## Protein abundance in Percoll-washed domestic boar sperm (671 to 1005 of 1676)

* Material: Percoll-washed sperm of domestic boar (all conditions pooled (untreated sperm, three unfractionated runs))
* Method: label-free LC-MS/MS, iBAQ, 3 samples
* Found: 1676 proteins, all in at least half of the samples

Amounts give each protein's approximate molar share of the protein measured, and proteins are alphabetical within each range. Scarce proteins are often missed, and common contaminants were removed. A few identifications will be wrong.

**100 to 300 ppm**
gene	accession	protein_name
ARMC10	A0A5G2QH02	Arm_2 domain-containing protein
ARMC3	F1RVI7	Uncharacterized protein
C15H4orf47	A0A287ASK9	Uncharacterized protein
CPA1	F1SMS2	Carboxypeptidase A1
FAM166C	F1SDN7	UPF0573 protein C2orf70 isoform 1
GNPAT	A0A287B7T2	Dihydroxyacetone phosphate acyltransferase
MT-ND4	O79881	NADH-ubiquinone oxidoreductase chain 4
NQO2	A0A287AQM9	Flavodoxin_2 domain-containing protein
NUP58	A0A287BGV2	Nucleoporin 58
PITPNA	A0A5G2R815	Uncharacterized protein
PPP2CA	P67776	Serine/threonine-protein phosphatase 2A catalytic subunit alpha isoform
RMDN1	A0A286ZK35	Uncharacterized protein
STX12	I3LHT9	t-SNARE coiled-coil homology domain-containing protein
TEX55	F1SPA2	Uncharacterized protein
TOMM34	A0A287BPA2	Mitochondrial import receptor subunit TOM34
UBQLNL	F1RJB2	Ubiquitin-like domain-containing protein

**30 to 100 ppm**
gene	protein_id	description
A0A286ZQA4	A0A286ZQA4	
A0A5G2QEF1	A0A5G2QEF1	
ABCA14	A0A287AX58	ATP binding cassette subfamily A member 14
ACADS	A0A287A8Y8	Short-chain-specific acyl-CoA dehydrogenase, mitochondrial
ACAT2	A0A287AHQ0	Acetyl-CoA acetyltransferase, cytosolic
ACSS1	A0A287AT39	Acetyl-coenzyme A synthetase
ACTR1A	F2Z5G5	Alpha-centractin
ACYP1	P24540	Acylphosphatase-1
AGA	F1RT17	N(4)-(Beta-N-acetylglucosaminyl)-L-asparaginase
AGXT2	F1SND2	Uncharacterized protein
AHCY	Q710C4	Adenosylhomocysteinase
AK8	A0A287AID3	Nucleoside-diphosphate kinase
AK9	A0A287AZQ6	Nucleoside-diphosphate kinase
AKAP14	A0A5G2R0D3	Uncharacterized protein
AKR1A1	P50578	Aldo-keto reductase family 1 member A1
AKR7A2	A0A5G2R0M9	Aldo_ket_red domain-containing protein
ALDH6A1	F1S3H1	Methylmalonate-semialdehyde dehydrogenase acylating, mitochondrial isoform 1
ALDH7A1	A0A287ADK3	Uncharacterized protein
ALDOC	A0A286ZWI1	Fructose-bisphosphate aldolase
ANKEF1	F1SBK5	ANK_REP_REGION domain-containing protein
AP2S1	A0A287BIG4	AP complex subunit sigma
ARG2	F1SA26	Arginase
ARL8B	A0A287B0I4	Uncharacterized protein
ARL9	A0A5G2QDX7	Uncharacterized protein
ASPH	A0A287B6M7	Asp-B-Hydro_N domain-containing protein
ATAD3A	A0A5G2QXA8	AAA domain-containing protein
ATP2B4	A0A287AKM2	Calcium-transporting ATPase
ATP5PF	P13618	ATP synthase peripheral stalk subunit F6, mitochondrial
ATP6V1H	I3LQB3	V-type proton ATPase subunit H
BAG5	K9IVC2	BAG family molecular chaperone regulator 5 isoform b
BCAT2	A0A287AGJ3	Branched-chain-amino-acid aminotransferase, mitochondrial
BLMH	F1RN71	Bleomycin hydrolase
BOLA3	A0A5G2RAT5	Uncharacterized protein
BSG	A0A5G2QW86	Ig-like domain-containing protein
BTBD16	I3LJE4	BTB/POZ domain-containing protein 16
C11orf1	A0A287B3Y3	Cilia and flagella associated protein 68
C12H17orf98	A0A287A260	Sperm microtubule associated protein 1
C14H10orf53	F1SDW7	Uncharacterized protein
C15H2orf88	A0A287ABE0	Small membrane A-kinase anchor protein
C17H20orf85	F6PTK4	Ciliary microtubule inner protein 1
C19orf71	A0A5G2R8Y0	Uncharacterized protein
C1H15orf65	A0A287AA69	Piercer of microtubule wall 2
C1H9orf116	A0A287BSD3	Uncharacterized protein
C1H9orf135	A0A287B1D0	Cilia and flagella associated protein 95
C4H1orf189	F1RGK7	Uncharacterized protein
C6H1orf158	A0A5G2QA09	Cilia and flagella associated protein 107
CBR4	F1RIX8	Carbonyl reductase family member 4
CCDC113	F1RFS9	DUF4201 domain-containing protein
CCDC159	F1SA14	Uncharacterized protein
CCDC188	F1RHM6	Uncharacterized protein
CCDC39	F1SGC2	Coiled-coil domain-containing protein 39
CCDC40	F1RZ80	Uncharacterized protein
CCDC96	I3LQX1	Coiled-coil domain-containing protein 96
CCT8L2	F1SSP4	Uncharacterized protein
CDC37	F6Q4F9	Hsp90 chaperone protein kinase-targeting subunit
CEP70	I3LTX2	Centrosomal protein of 70 kDa
CFAP157	F1RS10	Cilia- and flagella-associated protein 157
CFAP43	A0A5G2QY67	Uncharacterized protein
CFAP44	I3LHM8	Uncharacterized protein
CFAP70	F1SU68	Uncharacterized protein
CFAP97D1	F1S1I7	Uncharacterized protein C17orf105 isoform 1
CFD	P51779	Complement factor D
CHCHD3	F1SNF6	MICOS complex subunit
CHCHD6	A0A286ZX90	MICOS complex subunit
CISD3	A0A480XMR2	CDGSH iron-sulfur domain-containing protein 3, mitochondrial
CLMN	F1SAR7	Uncharacterized protein
CLTC	I3LGD4	Clathrin heavy chain
COASY	Q8MIR4	Bifunctional coenzyme A synthase
COIL	F1RSD6	Coilin_N domain-containing protein
COX7A2L	F1S4V0	Uncharacterized protein
CPT2	A0A5G2R8A9	Carn_acyltransf domain-containing protein
CRAT	A0A286ZRC3	Carn_acyltransf domain-containing protein
CRK	A0A287A2R9	14_3_3 domain-containing protein
DAZAP1	A0A5G2QQX9	Uncharacterized protein
DCTN2	A0A5G2RID4	Uncharacterized protein
DEFB123	F1S7H7	Beta-defensin
DGUOK	F1SLG6	Deoxyguanosine kinase, mitochondrial isoform X1
DKKL1	A0A286ZU05	Dickkopf-like protein 1 isoform X2
DNAH1	I3LNF2	Uncharacterized protein
DNAH10	F1RFM8	Uncharacterized protein
DNAH12	I3LP90	Uncharacterized protein
DNAH2	F1ST22	Uncharacterized protein
DNAH3	A0A5G2RAN3	Dynein axonemal heavy chain 3
DNAH6	A0A5G2R780	Uncharacterized protein
DNAI3	A0A287AYC9	WD repeat-containing protein 63 isoform 1
DNAJA4	F6PUU1	Uncharacterized protein
DNAJB6	A0A286ZWP6	Uncharacterized protein
DNAJB8	A0A5G2R6R7	J domain-containing protein
DNAJC11	A0A5G2QN68	J domain-containing protein
DNAJC5G	A0A5G2QCY2	J domain-containing protein
DPP4	P22411	Dipeptidyl peptidase 4
DRC1	F1SDN3	Coiled-coil domain-containing protein 164
DRC3	A0A287ABI6	Uncharacterized protein
DRC7	F1RF34	Coiled-coil domain-containing protein 135
DSTN	P60982	Destrin
ECH1	I3LJJ4	Uncharacterized protein
EFCAB2	A0A5G2QMM1	EF-hand calcium-binding domain-containing protein 2 isoform a
EFCAB5	F1RN73	EF-hand domain-containing protein
EIF4A1	A0A287A8V1	RNA helicase
EIF5A	A0A286ZUV8	Eukaryotic translation initiation factor 5A
EIF6	I3L8I5	Eukaryotic translation initiation factor 6
ELOB	F1SUG4	Ubiquitin-like domain-containing protein
ELOC	A0A287B950	Elongin-C
F1RXT0	F1RXT0	Ferritin
F1S342	F1S342	Membrane cofactor protein
F1SNW5	F1SNW5	Peptidase S1 domain-containing protein
FAM3B	F1SG67	ILEI domain-containing protein
FAM3C	F1SJF9	Protein FAM3C
FAM3D	I3LS93	ILEI domain-containing protein
FDPS	A0A5G2QST4	Uncharacterized protein
FER	I3LI71	Tyrosine-protein kinase
FKBP4	A0A5G2QVN7	Peptidylprolyl isomerase
FUT8	A0A287AXP4	Alpha-(1,6)-fucosyltransferase
GALNS	F1S6M1	Chondroitinsulfatase
GLUD1	F1SEN2	Glutamate dehydrogenase (NAD(P)(+))
GML	A0A287BBM3	Glycosyl-phosphatidylinositol-anchored molecule-like protein
GNS	A0A286ZUW1	N-acetylglucosamine-6-sulfatase
GPR161	F1RPV0	G_PROTEIN_RECEP_F1_2 domain-containing protein
GPT	A0A287BMB4	Alanine aminotransferase 1
GRPEL1	A0A287AD92	GrpE protein homolog
GSK3A	A0A286ZZN4	[Tau protein] kinase
GSR	A0A5G2QCB4	Glutathione reductase
GSTP1	P80031	Glutathione S-transferase P
GSTT4	F1RL35	Glutathione transferase
HDHD2	F1RZX9	Uncharacterized protein
HDHD5	A0A5G2QYJ0	Uncharacterized protein
HEXA	A0A287A7V3	Beta-hexosaminidase
HIGD1A	F1SRE7	HIG1 domain family member 1A, mitochondrial isoform a
HMGB3	A0A287BHQ2	High mobility group protein B3 isoform b
HMGCL	I3LIL5	Pyruvate carboxyltransferase domain-containing protein
HMOX2	A0A5G2RB64	Heme oxygenase
HSCB	A0A287AIR5	Iron-sulfur cluster co-chaperone protein HscB, mitochondrial isoform 1
HSP90AB1	A0A287A9T4	HATPase_c domain-containing protein
HSP90B1	Q29092	Endoplasmin
HSPA5	A0A287BIL8	78 kDa glucose-regulated protein
HSPBP1	F1RMR6	Hsp70-binding protein 1 isoform X2
HYI	A0A480XGR1	Putative hydroxypyruvate isomerase
I3L7Z2	I3L7Z2	tryptase
INPP1	F1SN51	Inositol polyphosphate 1-phosphatase isoform X1
IQCD	F1RKB1	Dynein regulatory complex protein 10
IQCF6	A0A5G2RI80	IQ motif containing F6
IQCG	A0A480E524	Dynein regulatory complex protein 9
IQGAP2	F1S2H7	Uncharacterized protein
ISCU	A0A5G2QMJ9	NifU_N domain-containing protein
ITM2B	Q52N47	Integral membrane protein 2B
IZUMO3	F1SP77	Uncharacterized protein
KIAA0930	F1SJW0	Uncharacterized protein
KIF9	A0A287BR34	Kinesin-like protein
L2HGDH	A0A286ZQZ4	DAO domain-containing protein
LAMP1	A0A5G2R3I8	Uncharacterized protein
LANCL1	A0A286ZXU8	Uncharacterized protein
LCMT1	F1RFE3	Leucine carboxyl methyltransferase 1
LDHB	P00336	L-lactate dehydrogenase B chain
LETMD1	A0A286ZLJ0	Letm1 RBD domain-containing protein
LEXM	I3L6V0	Ciliary microtubule associated protein 2
LHB	A0A5S6H6L9	Lutropin subunit beta
LMNTD2	A0A287BM73	LTD domain-containing protein
LOC100153446	I3LSA5	Alpha-amylase
LOC100154081	A0A286ZWQ9	Uncharacterized protein
LOC100157017	A0A287BKR9	Uncharacterized protein
LOC100519930	F1SK09	Histone domain-containing protein
LOC100520991	F1RXS3	Histone H2A
LOC100626097	A0A287B6S4	Uncharacterized protein
LOC100738684	A0A286ZJU5	Malignant T-cell-amplified sequence
LOC100738931	A0A5G2R3L6	Uncharacterized protein
LOC110255463	I3LVS2	Glyco_hydro_35 domain-containing protein
LRRC51	F1SUX3	Leucine-rich repeat-containing protein 51
LRRC57	F1SI25	Leucine-rich repeat-containing protein 57
LY6G6C	A0A287ADZ3	Lymphocyte antigen 6 complex locus protein G6c
LZTFL1	A0A5G2QML6	Leucine zipper transcription factor-like protein 1
MAATS1	F1SPB5	CFAP91 domain-containing protein
MACROD1	A0A480XNH5	O-acetyl-ADP-ribose deacetylase MACROD1 isoform X1
MAIP1	A0A286ZYM2	Uncharacterized protein
MAN2B1	F1SEY1	Alpha-mannosidase
MAN2B2	A0A5G2QU08	Alpha-mannosidase
MCCC1	A0A287BB12	Uncharacterized protein
MCCC2	A0A287B773	Uncharacterized protein
MOSPD3	D3K5I8	Motile sperm domain containing 3
MPI	A0A287BNZ5	Mannose-6-phosphate isomerase
MROH2B	I3LBP3	Uncharacterized protein
MROH5	I3L940	Uncharacterized protein
MTRES1	A0A287BK29	Uncharacterized protein
MTX1	A0A5S6G1W3	Metaxin-1
MTX2	A0A5S6GUV8	Metaxin-2
NAXE	A0A5G2QPA8	NAD(P)H-hydrate epimerase
NDUFAF5	F1SBJ3	Methyltransf_11 domain-containing protein
NDUFV3	A0A287BEK4	Complex I-9kD
NEDD8	A0A287AE63	Ubiquitin-like protein NEDD8
NGLY1	A0A286ZZ05	N-glycanase 1
NIT1	A0A287A3U6	CN hydrolase domain-containing protein
NIT2	F1SKY2	Omega-amidase NIT2
NME2	A0A5G2Q9S0	Nucleoside diphosphate kinase
NPC2	A0A5G2RMF7	Epididymal secretory protein E1
NPEPPS	A0A5G2QES1	Aminopeptidase
NUDT18	F1RMB9	Nudix hydrolase domain-containing protein
NUDT2	P50584	Bis(5'-nucleosyl)-tetraphosphatase [asymmetrical]
NUP54	A0A5G2QVQ7	Uncharacterized protein
NUP93	A0A287ACN4	Nuclear pore complex protein Nup93
ODF3L1	F1SJ70	Uncharacterized protein
PAM	A0A287B135	Peptidyl-glycine alpha-amidating monooxygenase isoform X20
PDCD5	A0A5G2R631	Uncharacterized protein
PDCD6	A0A5G2R8F7	Uncharacterized protein
PGAM1	A0A287AJQ2	Phosphoglycerate mutase
PGAM5	A0A286ZVG1	Uncharacterized protein
PGP	A0A287BDT8	Uncharacterized protein
PLA2G6	I3L8W8	85/88 kDa calcium-independent phospholipase A2 isoform b
PLCD4	A0A5G2R9Z9	Phosphoinositide phospholipase C
PLK4	A0A5G2QSN4	Uncharacterized protein
PMM2	A0A5G2QI20	Phosphomannomutase
PPA2	I3LFE8	Inorganic diphosphatase
PPIL6	F1RZP8	Peptidyl-prolyl cis-trans isomerase-like 6 isoform 1
PPM1A	A0A287AJ48	Protein-serine/threonine phosphatase
PPM1B	A0A5G2QC54	Protein-serine/threonine phosphatase
PPP1CB	P61292	Serine/threonine-protein phosphatase PP1-beta catalytic subunit
PPP1R32	F1RKR0	Uncharacterized protein
PPP2R1A	P54612	Serine/threonine-protein phosphatase 2A 65 kDa regulatory subunit A alpha isoform
PRKCQ	A0A287AGV0	Protein kinase C
PROK2	I3LQ60	Prokineticin domain-containing protein
PRSS21	I3LKM1	Peptidase S1 domain-containing protein
PRSS37	I3LE93	Putative inactive serine protease 37
PRSS55	A0A287A5R7	Peptidase S1 domain-containing protein
PRSS8	A0A286ZNI7	Peptidase S1 domain-containing protein
PRUNE1	A0A5G2Q9P0	DHHA2 domain-containing protein
PSMA7	A0A287AT18	Proteasome subunit alpha type
PSMC1	F2Z5J1	26S protease regulatory subunit 4
PSMC2	F1SB53	26S proteasome AAA-ATPase subunit RPT1
PSMC3	A0A5G2Q9I2	AAA domain-containing protein
PSMC4	A0A287B4P8	26S proteasome AAA-ATPase subunit RPT3
PSMC5	P62197	26S proteasome regulatory subunit 8
PSMC6	A0A286ZXG4	AAA domain-containing protein
PSMD1	F1SMW9	26S proteasome non-ATPase regulatory subunit 1
PSMD13	F1RGC9	26S proteasome non-ATPase regulatory subunit 13
PSMD2	A0A286ZLH1	26S proteasome non-ATPase regulatory subunit 2
PSMD4	A0A288CG47	26S proteasome non-ATPase regulatory subunit 4
PSMD6	F1SGF1	26S proteasome non-ATPase regulatory subunit 6
PSMD7	A0A287AEH0	MPN domain-containing protein
PSMD9	A0A286ZLP7	26S proteasome non-ATPase regulatory subunit 9
PTGR2	A0A480YV73	15-oxoprostaglandin 13-reductase
QDPR	Q8MJ30	Dihydropteridine reductase
RAB5C	A0A287BN36	Uncharacterized protein
RAB8A	F2Z5I8	Uncharacterized protein
RAE1	A5GFN6	mRNA export factor
RALA	I3LAJ6	Ras-related protein Ral-A isoform X1
RANBP17	F1RRY0	Ran-binding protein 17
RARRES1	A0A5G2QJW9	Retinoic acid receptor responder protein 1 isoform X1
RGS22	A0A287BJ74	Uncharacterized protein
RHOA	I3LVS7	Transforming protein RhoA isoform 1
RNASE10	Q8SPJ0	Inactive ribonuclease-like protein 10
RP2	A0A5G2RIP2	Protein XRP2
RPIA	F1STC1	Ribose-5-phosphate isomerase
RSPH4A	A0A5K1TW63	Uncharacterized protein
S100A6	Q2EN75	Protein S100-A6
SAMM50	A0A5G2R4T0	POTRA domain-containing protein
SAR1B/SAR1A	Q5PYH3	Small COPII coat GTPase SAR1B
SCAMP2	A0A287A4D2	Secretory carrier-associated membrane protein
SDF4	A0A286ZU24	Uncharacterized protein
SDHD	A0A5G2RA78	Succinate dehydrogenase [ubiquinone] cytochrome b small subunit
SDR39U1	A0A287A9T9	Uncharacterized protein
SEC11A	A0A287BRT7	Signal peptidase complex catalytic subunit SEC11
SERHL2	A0A287AJ52	AB hydrolase-1 domain-containing protein
SERPINB6	I3LCP8	Serpin family B member 6
SGSM2	A0A287B5K7	L-serine ammonia-lyase
SIRT5	A0A287AF07	NAD-dependent protein deacylase sirtuin-5, mitochondrial
SLC16A1	M3UZ54	Monocarboxylate transporter 1
SLC25A11	A0A287AN76	Mitochondrial 2-oxoglutarate/malate carrier protein isoform 1
SLC25A19	A0A287A920	Uncharacterized protein
SLC25A35	A0A481CH68	Solute carrier family 25 member 35 isoform a
SLC25A37	A0A287ABD4	Uncharacterized protein
SLC25A5	F2Z565	ADP/ATP translocase 2
SLC26A8	A0A5G2R483	STAS domain-containing protein
SLC44A5	A0A287ABL1	Uncharacterized protein
SNAP23	A0A287B2U6	Synaptosomal-associated protein
SPATA45	F1S2W5	Spermatogenesis associated 45
SPCS2	A0A287AT41	Microsomal signal peptidase 25 kDa subunit
SPCS3	A0A287BQE3	Signal peptidase complex subunit 3
SPEF2	F1SNC1	Sperm flagellar protein 2
SRSF4	A0A5G2R0S9	PKS_ER domain-containing protein
SSBP1	A0A287A6V6	Single-stranded DNA-binding protein, mitochondrial
SSNA1	A0A287AHZ7	Uncharacterized protein
STOML2	A0A286ZSD7	PHB domain-containing protein
STX2	A0A287BKT9	Syntaxin-2 isoform 2
STX7	F1S3P8	t-SNARE coiled-coil homology domain-containing protein
STXBP2	A0A287BB33	Syntaxin-binding protein 2
SUGT1	A0A5G2QN18	Uncharacterized protein
SYNJ2BP	A0A5G2RJY2	Synaptojanin-2-binding protein
TBC1D21	F1SIC8	Rab-GAP TBC domain-containing protein
TCTE1	F1RQT8	T-complex-associated testis-expressed protein 1 isoform X1
TEX13B	F1RXI9	RanBP2-type domain-containing protein
TEX26	A0A5G2QRY8	Uncharacterized protein
TEX33	A0A286ZUD4	Ciliary microtubule inner protein 4
TEX35	A0A286ZPY4	Uncharacterized protein
TEX45	F1SCJ3	Stabilizer of axonemal microtubules 5
THEGL	A0A286ZMR3	Sperm microtubule associated protein 2 like
TIMM50	A0A480LC98	Mitochondrial import inner membrane translocase subunit TIM50
TIMP2	A0A5G2QTA4	Metalloproteinase inhibitor 2
TKFC	F1RKQ4	Triokinase/FMN cyclase
TMEM208	A0A287BP85	Transmembrane protein 208
TMEM30A	A0A287A5T0	Cell cycle control protein
TMPRSS2	A0A287AFA0	Uncharacterized protein
TOMM40	F1RM44	Uncharacterized protein
TPP2	A0A287AL38	Tripeptidyl-peptidase 2
TSNAXIP1	F1S2K6	Translin-associated factor X-interacting protein 1 isoform a
TUFM	F1RFI1	Elongation factor Tu
TXNDC2	A0A5G2QGI4	Thioredoxin domain-containing protein
UBA1	A0A5K1U589	Ubiquitin-activating enzyme E1
UGP2	A0A481C881	UTP--glucose-1-phosphate uridylyltransferase
VAT1	I3L9V2	Synaptic vesicle membrane protein VAT-1 homolog
VKORC1	A0A287B0I6	Vitamin-K-epoxide reductase (warfarin-sensitive)
VKORC1L1	A0A5K1VIT7	Vitamin-K-epoxide reductase (warfarin-sensitive)
VTI1A	F1S5L0	t-SNARE coiled-coil homology domain-containing protein
WDR77	F1S8D4	WD_REPEATS_REGION domain-containing protein
XPNPEP1	K9IVF7	X-prolyl aminopeptidase (Aminopeptidase P) 1, soluble
XPO1	A0A286ZTK1	Importin N-terminal domain-containing protein
XPO7	I3LJC4	Exportin-7 isoform X1
YOD1	F1RTR7	Ubiquitin thioesterase OTU1
YWHAB	A0A5G2QTR9	14_3_3 domain-containing protein
YWHAG	F2Z4Z1	Uncharacterized protein
ZC2HC1B	F1S720	Uncharacterized protein
ZDHHC20	I3LAG4	Palmitoyltransferase